**Fascin (FSCN1), Felis catus**

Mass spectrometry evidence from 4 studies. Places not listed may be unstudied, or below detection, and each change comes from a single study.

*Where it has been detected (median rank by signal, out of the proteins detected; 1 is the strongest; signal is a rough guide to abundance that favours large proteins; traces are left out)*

- brain: #89 of 1300 (1 study)
- oocytes: #330 of 3200 (1 study)
- renal medulla: #310 of 2400 (1 study)
- renal cortex: #500 of 2600 (1 study)
- connective tissue: #820 of 1800 (1 study)